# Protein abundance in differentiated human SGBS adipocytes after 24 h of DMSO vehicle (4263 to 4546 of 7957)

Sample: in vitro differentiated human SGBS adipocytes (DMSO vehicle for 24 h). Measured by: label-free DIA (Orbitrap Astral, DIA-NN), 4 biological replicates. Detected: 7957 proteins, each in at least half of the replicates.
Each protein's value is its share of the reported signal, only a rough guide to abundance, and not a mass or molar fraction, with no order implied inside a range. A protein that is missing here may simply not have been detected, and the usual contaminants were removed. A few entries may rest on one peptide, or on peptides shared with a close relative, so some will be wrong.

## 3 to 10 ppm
ABCC4 (ATP-binding cassette sub-family C member 4) [O15439]; ADAMTS12 (A disintegrin and metalloproteinase with thrombospondin motifs 12) [P58397]; ADAMTSL4 (ADAMTS-like protein 4) [Q6UY14]; ADHFE1 (Hydroxyacid-oxoacid transhydrogenase, mitochondrial) [Q8IWW8]; ADIPOR2 (Adiponectin receptor protein 2) [Q86V24]; ADNP (Activity-dependent neuroprotector homeobox protein) [Q9H2P0]; AGAP3 (Arf-GAP with GTPase, ANK repeat and PH domain-containing protein 3) [Q96P47]; AGPAT5 (1-acyl-sn-glycerol-3-phosphate acyltransferase epsilon) [Q9NUQ2]; AKAP8L (A-kinase anchor protein 8-like) [Q9ULX6]; ALG14 (UDP-N-acetylglucosamine transferase subunit ALG14) [Q96F25]; ANAPC2 (Anaphase-promoting complex subunit 2) [Q9UJX6]; ANKIB1 (Ankyrin repeat and IBR domain-containing protein 1) [Q9P2G1]; ANKRD54 (Ankyrin repeat domain-containing protein 54) [Q6NXT1]; ANP32E (Acidic leucine-rich nuclear phosphoprotein 32 family member E) [Q9BTT0]; AP3M2 (AP-3 complex subunit mu-2) [P53677]; APLP2 (Amyloid beta precursor like protein 2) [Q06481]; APP (Amyloid-beta precursor protein) [P05067]; ARFRP1 (ADP-ribosylation factor-related protein 1) [Q13795]; ARHGEF40 (Rho guanine nucleotide exchange factor 40) [Q8TER5]; ARIH2 (E3 ubiquitin-protein ligase ARIH2) [O95376]; ARL6 (ADP-ribosylation factor-like protein 6) [Q9H0F7]; ARPIN (Arpin) [Q7Z6K5].
ASAP3 (Arf-GAP with SH3 domain, ANK repeat and PH domain-containing protein 3) [Q8TDY4]; ATOX1 (Copper transport protein ATOX1) [O00244]; ATP2B2 (Plasma membrane calcium-transporting ATPase 2) [Q01814]; ATP7A (Copper-transporting ATPase 1) [Q04656]; ATRX (Transcriptional regulator ATRX) [P46100]; BAG1 (BAG family molecular chaperone regulator 1) [Q99933]; BBS2 (BBSome complex member BBS2) [Q9BXC9]; BCAS3 (BCAS3 microtubule associated cell migration factor) [Q9H6U6]; BDH1 (D-beta-hydroxybutyrate dehydrogenase, mitochondrial) [Q02338]; BECN1 (Beclin-1) [Q14457]; BLOC1S1 (Biogenesis of lysosome-related organelles complex 1 subunit 1) [P78537]; BMP2K (BMP-2-inducible protein kinase) [Q9NSY1]; BNIP3L (BCL2/adenovirus E1B 19 kDa protein-interacting protein 3-like) [O60238]; C15orf40 (UPF0235 protein C15orf40) [Q8WUR7]; CALCOCO2 (Calcium-binding and coiled-coil domain-containing protein 2) [Q13137]; CBL (E3 ubiquitin-protein ligase CBL) [P22681]; CBX1 (Chromobox protein homolog 1) [P83916]; CCDC134 (Coiled-coil domain-containing protein 134) [Q9H6E4]; CCNH (Cyclin-H) [P51946]; CCNK (Cyclin-K) [O75909]; CCNT2 (Cyclin-T2) [O60583]; CCNYL1 (Cyclin-Y-like protein 1) [Q8N7R7].
CD68 (Macrosialin) [P34810]; CDC34 (Ubiquitin-conjugating enzyme E2 R1) [P49427]; CGGBP1 (CGG triplet repeat-binding protein 1) [Q9UFW8]; CHERP (Calcium homeostasis endoplasmic reticulum protein) [Q8IWX8]; CLCN3 (H(+)/Cl(-) exchange transporter 3) [P51790]; CLU (Clusterin) [P10909]; CNPY4 (Protein canopy homolog 4) [Q8N129]; COMMD5 (COMM domain-containing protein 5) [Q9GZQ3]; COMMD7 (COMM domain-containing protein 7) [Q86VX2]; COQ10B (Coenzyme Q-binding protein COQ10 homolog B, mitochondrial) [Q9H8M1]; COQ2 (4-hydroxybenzoate polyprenyltransferase, mitochondrial) [Q96H96]; COX18 (Cytochrome c oxidase assembly protein COX18, mitochondrial) [Q8N8Q8]; CPNE2 (Copine-2) [Q96FN4]; CPT1A (Carnitine O-palmitoyltransferase 1, liver isoform) [P50416]; CRBN (Protein cereblon) [Q96SW2]; CUTC (Copper homeostasis protein cutC homolog) [Q9NTM9]; CYLD (Ubiquitin carboxyl-terminal hydrolase CYLD) [Q9NQC7]; CYP4F22 (Ultra-long-chain fatty acid omega-hydroxylase) [Q6NT55]; DDHD1 (Phospholipase DDHD1) [Q8NEL9]; DEPTOR (DEP domain-containing mTOR-interacting protein) [Q8TB45]; DGUOK (Deoxyguanosine kinase, mitochondrial) [Q16854]; DIS3 (Exosome complex exonuclease RRP44) [Q9Y2L1].
DIS3L2 (DIS3-like exonuclease 2) [Q8IYB7]; DNAAF10 (Dynein axonemal assembly factor 10) [Q96MX6]; DNAAF5 (Dynein axonemal assembly factor 5) [Q86Y56]; DNAJB6 (DnaJ homolog subfamily B member 6) [O75190]; DUS2 (tRNA-dihydrouridine(20) synthase [NAD(P)+]-like) [Q9NX74]; DUSP12 (Dual specificity protein phosphatase 12) [Q9UNI6]; EDC3 (Enhancer of mRNA-decapping protein 3) [Q96F86]; EML1 (Echinoderm microtubule-associated protein-like 1) [O00423]; ENDOD1 (Endonuclease domain-containing 1 protein) [O94919]; EPB41L5 (Band 4.1-like protein 5) [Q9HCM4]; EPS8L2 (Epidermal growth factor receptor kinase substrate 8-like protein 2) [Q9H6S3]; FAM210A (Protein FAM210A) [Q96ND0]; FAM91A1 (Protein FAM91A1) [Q658Y4]; FAS (Tumor necrosis factor receptor superfamily member 6) [P25445]; FCHO2 (F-BAR domain only protein 2) [Q0JRZ9]; FEZ2 (Fasciculation and elongation protein zeta-2) [Q9UHY8]; FGF2 (Fibroblast growth factor 2) [P09038]; FGR (Tyrosine-protein kinase Fgr) [P09769]; FLVCR2 (Choline/ethanolamine transporter FLVCR2) [Q9UPI3]; FNIP1 (Folliculin-interacting protein 1) [Q8TF40]; FRMD6 (FERM domain-containing protein 6) [Q96NE9]; FURIN (Furin) [P09958].
GABARAP (Gamma-aminobutyric acid receptor-associated protein) [O95166]; GAK (Cyclin-G-associated kinase) [O14976]; GAS2L1 (GAS2-like protein 1) [Q99501]; GCHFR (GTP cyclohydrolase 1 feedback regulatory protein) [P30047]; GDPGP1 (GDP-D-glucose phosphorylase 1) [Q6ZNW5]; GNAI1 (Guanine nucleotide-binding protein G(i) subunit alpha-1) [P63096]; GOLGA7 (Golgin subfamily A member 7) [Q7Z5G4]; GTF2E2 (Transcription initiation factor IIE subunit beta) [P29084]; GTF2F2 (General transcription factor IIF subunit 2) [P13984]; GTPBP10 (GTP-binding protein 10) [A4D1E9]; H1-4 (Histone H1.4) [P10412]; HAX1 (HCLS1-associated protein X-1) [O00165]; HINT3 (Adenosine 5'-monophosphoramidase HINT3) [Q9NQE9]; HMCES (Abasic site processing protein HMCES) [Q96FZ2]; HOMER3 (Homer protein homolog 3) [Q9NSC5]; HRAS (GTPase HRas) [P01112]; IFIT5 (Interferon-induced protein with tetratricopeptide repeats 5) [Q13325]; IGSF8 (Immunoglobulin superfamily member 8) [Q969P0]; IKBKB (Inhibitor of nuclear factor kappa-B kinase subunit beta) [O14920]; IKBKE (Inhibitor of nuclear factor kappa-B kinase subunit epsilon) [Q14164]; IKBKG (NF-kappa-B essential modulator) [Q9Y6K9]; INTS4 (Integrator complex subunit 4) [Q96HW7].
ITGA3 (Integrin alpha-3) [P26006]; ITPR3 (Inositol 1,4,5-trisphosphate-gated calcium channel ITPR3) [Q14573]; KAT7 (Histone acetyltransferase KAT7) [O95251]; KIAA1191 (Putative monooxygenase p33MONOX) [Q96A73]; LIMCH1 (LIM and calponin homology domains-containing protein 1) [Q9UPQ0]; LIMS2 (LIM and senescent cell antigen-like-containing domain protein 2) [Q7Z4I7]; LMOD1 (Leiomodin-1) [P29536]; LONP2 (Lon protease homolog 2, peroxisomal) [Q86WA8]; MANBAL (Protein MANBAL) [Q9NQG1]; MAST2 (Microtubule-associated serine/threonine-protein kinase 2) [Q6P0Q8]; MCUR1 (Mitochondrial calcium uniporter regulator 1) [Q96AQ8]; METTL13 (eEF1A lysine and N-terminal methyltransferase) [Q8N6R0]; METTL16 (RNA N(6)-adenosine-methyltransferase METTL16) [Q86W50]; MFSD1 (Lysosomal dipeptide transporter MFSD1) [Q9H3U5]; MID1 (E3 ubiquitin-protein ligase Midline-1) [O15344]; MOCS3 (Adenylyltransferase and sulfurtransferase MOCS3) [O95396]; MPG (DNA-3-methyladenine glycosylase) [P29372]; MRPL35 (Large ribosomal subunit protein bL35m) [Q9NZE8]; MRTO4 (mRNA turnover protein 4 homolog) [Q9UKD2]; MSTO1 (Protein misato homolog 1) [Q9BUK6]; MTPN (Myotrophin) [P58546]; MZT2A (Mitotic-spindle organizing protein 2A) [Q6P582].
NANP (N-acylneuraminate-9-phosphatase) [Q8TBE9]; NCBP3 (Nuclear cap-binding protein subunit 3) [Q53F19]; NCEH1 (Neutral cholesterol ester hydrolase 1) [Q6PIU2]; NDOR1 (NADPH-dependent diflavin oxidoreductase 1) [Q9UHB4]; NDRG3 (Protein NDRG3) [Q9UGV2]; NECTIN2 (Nectin-2) [Q92692]; NEDD4L (E3 ubiquitin-protein ligase NEDD4-like) [Q96PU5]; NEURL4 (Neuralized-like protein 4) [Q96JN8]; NF2 (Merlin) [P35240]; NFIC (Nuclear factor 1 C-type) [P08651]; NISCH (Nischarin) [Q9Y2I1]; NME6 (Nucleoside diphosphate kinase 6) [O75414]; NOL6 (Nucleolar protein 6) [Q9H6R4]; NOLC1 (Nucleolar and coiled-body phosphoprotein 1) [Q14978]; NOP2 (28S rRNA (cytosine(4447)-C(5))-methyltransferase) [P46087]; NRBP2 (Nuclear receptor-binding protein 2) [Q9NSY0]; NUDT8 (Mitochondrial coenzyme A diphosphatase NUDT8) [Q8WV74]; NUP54 (Nucleoporin p54) [Q7Z3B4]; NUP58 (Nucleoporin p58/p45) [Q9BVL2]; OAS1 (2'-5'-oligoadenylate synthase 1) [P00973]; OSBPL5 (Oxysterol-binding protein-related protein 5) [Q9H0X9]; PALS1 (Protein PALS1) [Q8N3R9].
PANK2 (Pantothenate kinase 2, mitochondrial) [Q9BZ23]; PARS2 (Probable proline--tRNA ligase, mitochondrial) [Q7L3T8]; PCDH18 (Protocadherin-18) [Q9HCL0]; PDE4DIP (Myomegalin) [Q5VU43]; PDK4 ([Pyruvate dehydrogenase (acetyl-transferring)] kinase isozyme 4, mitochondrial) [Q16654]; PDLIM2 (PDZ and LIM domain protein 2) [Q96JY6]; PDP1 ([Pyruvate dehydrogenase [acetyl-transferring]]-phosphatase 1, mitochondrial) [Q9P0J1]; PDP2 ([Pyruvate dehydrogenase [acetyl-transferring]]-phosphatase 2, mitochondrial) [Q9P2J9]; PEF1 (Peflin) [Q9UBV8]; PEX11A (Peroxisomal membrane protein 11A) [O75192]; PHAF1 (Phagosome assembly factor 1) [Q9BSU1]; PIK3R2 (Phosphatidylinositol 3-kinase regulatory subunit beta) [O00459]; PIP5K1C (Phosphatidylinositol 4-phosphate 5-kinase type-1 gamma) [O60331]; PITHD1 (PITH domain-containing protein 1) [Q9GZP4]; PLCD3 (1-phosphatidylinositol 4,5-bisphosphate phosphodiesterase delta-3) [Q8N3E9]; PLXNA1 (Plexin-A1) [Q9UIW2]; POLR3A (DNA-directed RNA polymerase III subunit RPC1) [O14802]; POTEI (POTE ankyrin domain family member I) [P0CG38]; PPFIA1 (Liprin-alpha-1) [Q13136]; PPIH (Peptidyl-prolyl cis-trans isomerase H) [O43447]; PPIP5K2 (Inositol hexakisphosphate and diphosphoinositol-pentakisphosphate kinase 2) [O43314]; PPM1L (Protein phosphatase 1L) [Q5SGD2].
PPP1R21 (Protein phosphatase 1 regulatory subunit 21) [Q6ZMI0]; PPP1R37 (Protein phosphatase 1 regulatory subunit 37) [O75864]; PPP1R8 (Nuclear inhibitor of protein phosphatase 1) [Q12972]; PPP4R1 (Serine/threonine-protein phosphatase 4 regulatory subunit 1) [Q8TF05]; PRKAR1B (cAMP-dependent protein kinase type I-beta regulatory subunit) [P31321]; PRMT3 (Protein arginine N-methyltransferase 3) [O60678]; PRPF38B (Pre-mRNA-splicing factor 38B) [Q5VTL8]; PSEN1 (Presenilin-1) [P49768]; PTGR2 (Prostaglandin reductase 2) [Q8N8N7]; PTPMT1 (Phosphatidylglycerophosphatase and protein-tyrosine phosphatase 1) [Q8WUK0]; PVR (Poliovirus receptor) [P15151]; PXK (PX domain-containing protein kinase-like protein) [Q7Z7A4]; QRSL1 (Glutamyl-tRNA(Gln) amidotransferase subunit A, mitochondrial) [Q9H0R6]; QSOX2 (Sulfhydryl oxidase 2) [Q6ZRP7]; QTRT1 (Queuine tRNA-ribosyltransferase catalytic subunit 1) [Q9BXR0]; RAB11FIP5 (Rab11 family-interacting protein 5) [Q9BXF6]; RAB29 (Ras-related protein Rab-7L1) [O14966]; RAB31 (Ras-related protein Rab-31) [Q13636]; RAB43 (Ras-related protein Rab-43) [Q86YS6]; RABAC1 (Prenylated Rab acceptor protein 1) [Q9UI14]; RABGEF1 (Rab5 GDP/GTP exchange factor) [Q9UJ41]; RABIF (Guanine nucleotide exchange factor MSS4) [P47224].
RAD23B (UV excision repair protein RAD23 homolog B) [P54727]; RALGAPB (Ral GTPase-activating protein subunit beta) [Q86X10]; RALY (RNA-binding protein Raly) [Q9UKM9]; RANBP9 (Ran-binding protein 9) [Q96S59]; RBBP4 (Histone-binding protein RBBP4) [Q09028]; RBMS1 (RNA-binding motif, single-stranded-interacting protein 1) [P29558]; RCBTB2 (RCC1 and BTB domain-containing protein 2) [O95199]; RECK (Reversion-inducing cysteine-rich protein with Kazal motifs) [O95980]; RFK (Riboflavin kinase) [Q969G6]; RHOB (Rho-related GTP-binding protein RhoB) [P62745]; RMC1 (Regulator of MON1-CCZ1 complex) [Q96DM3]; RNASEL (2-5A-dependent ribonuclease) [Q05823]; RNF114 (E3 ubiquitin-protein ligase RNF114) [Q9Y508]; RNF126 (E3 ubiquitin-protein ligase RNF126) [Q9BV68]; RNF7 (RING-box protein 2) [Q9UBF6]; RNMT (mRNA cap guanine-N(7) methyltransferase) [O43148]; ROGDI (Protein rogdi homolog) [Q9GZN7]; ROR1 (Inactive tyrosine-protein kinase transmembrane receptor ROR1) [Q01973]; RPAP1 (RNA polymerase II-associated protein 1) [Q9BWH6]; RPF2 (Ribosome production factor 2 homolog) [Q9H7B2]; RRP8 (Ribosomal RNA-processing protein 8) [O43159]; RWDD2B (RWD domain-containing protein 2B) [P57060].
SBF1 (Myotubularin-related protein 5) [O95248]; SCAF4 (SR-related and CTD-associated factor 4) [O95104]; SCARF2 (Scavenger receptor class F member 2) [Q96GP6]; SEC14L1 (SEC14-like protein 1) [Q92503]; SESTD1 (SEC14 domain and spectrin repeat-containing protein 1) [Q86VW0]; SFT2D3 (Vesicle transport protein SFT2C) [Q587I9]; SHTN1 (Shootin-1) [A0MZ66]; SLC25A15 (Mitochondrial ornithine transporter 1) [Q9Y619]; SLC25A25 (Mitochondrial adenyl nucleotide antiporter SLC25A25) [Q6KCM7]; SLC25A36 (Solute carrier family 25 member 36) [Q96CQ1]; SLC25A44 (Solute carrier family 25 member 44) [Q96H78]; SLC33A1 (Acetyl-coenzyme A transporter 1) [O00400]; SLC66A3 (Solute carrier family 66 member 3) [Q8N755]; SMG8 (Nonsense-mediated mRNA decay factor SMG8) [Q8ND04]; SMIM20 (Small integral membrane protein 20) [Q8N5G0]; SMU1 (WD40 repeat-containing protein SMU1) [Q2TAY7]; SNIP1 (Smad nuclear-interacting protein 1) [Q8TAD8]; SNTA1 (Alpha-1-syntrophin) [Q13424]; SPATS2 (Spermatogenesis-associated serine-rich protein 2) [Q86XZ4]; SPG21 (Maspardin) [Q9NZD8]; SRBD1 (S1 RNA-binding domain-containing protein 1) [Q8N5C6]; STX2 (Syntaxin-2) [P32856].
SUPT4H1 (Transcription elongation factor SPT4) [P63272]; SYNJ2BP (Synaptojanin-2-binding protein) [P57105]; TAOK1 (Serine/threonine-protein kinase TAO1) [Q7L7X3]; TAP2 (Antigen peptide transporter 2) [Q03519]; TBC1D10B (TBC1 domain family member 10B) [Q4KMP7]; TBCC (Tubulin-specific chaperone C) [Q15814]; TECPR1 (Tectonin beta-propeller repeat-containing protein 1) [Q7Z6L1]; TECPR2 (Tectonin beta-propeller repeat-containing protein 2) [O15040]; THEM4 (Acyl-coenzyme A thioesterase THEM4) [Q5T1C6]; TIMM17B (Mitochondrial import inner membrane translocase subunit Tim17-B) [O60830]; TMEM115 (Transmembrane protein 115) [Q12893]; TMEM187 (Transmembrane protein 187) [Q14656]; TMEM222 (Transmembrane protein 222) [Q9H0R3]; TMEM53 (Transmembrane protein 53) [Q6P2H8]; TNK2 (Activated CDC42 kinase 1) [Q07912]; TOM1L1 (TOM1-like protein 1) [O75674]; TPRA1 (Transmembrane protein adipocyte-associated 1) [Q86W33]; TRA2A (Transformer-2 protein homolog alpha) [Q13595]; TRAPPC2/TRAPPC2B (Trafficking protein particle complex subunit 2) [P0DI81]; TRIM22 (E3 ubiquitin-protein ligase TRIM22) [Q8IYM9]; TRIM38 (E3 ubiquitin-protein ligase TRIM38) [O00635]; TRPM4 (Transient receptor potential cation channel subfamily M member 4) [Q8TD43].
TSC22D4 (TSC22 domain family protein 4) [Q9Y3Q8]; TTC39B (Tetratricopeptide repeat protein 39B) [Q5VTQ0]; TTYH3 (Protein tweety homolog 3) [Q9C0H2]; TUBGCP4 (Gamma-tubulin complex component 4) [Q9UGJ1]; TXNDC12 (Thioredoxin domain-containing protein 12) [O95881]; TYRO3 (Tyrosine-protein kinase receptor TYRO3) [Q06418]; UCKL1 (Uridine-cytidine kinase-like 1) [Q9NWZ5]; UGGT2 (UDP-glucose:glycoprotein glucosyltransferase 2) [Q9NYU1]; URB2 (Unhealthy ribosome biogenesis protein 2 homolog) [Q14146]; USP40 (Ubiquitin carboxyl-terminal hydrolase 40) [Q9NVE5]; USP8 (Ubiquitin carboxyl-terminal hydrolase 8) [P40818]; VPS50 (Syndetin) [Q96JG6]; VPS53 (Vacuolar protein sorting-associated protein 53 homolog) [Q5VIR6]; WDR19 (WD repeat-containing protein 19) [Q8NEZ3]; WDR36 (WD repeat-containing protein 36) [Q8NI36]; WDR41 (WD repeat-containing protein 41) [Q9HAD4]; WLS (Protein wntless homolog) [Q5T9L3]; XYLB (Xylulose kinase) [O75191]; ZC3HAV1L (Zinc finger CCCH-type antiviral protein 1-like) [Q96H79]; ZNF326 (DBIRD complex subunit ZNF326) [Q5BKZ1].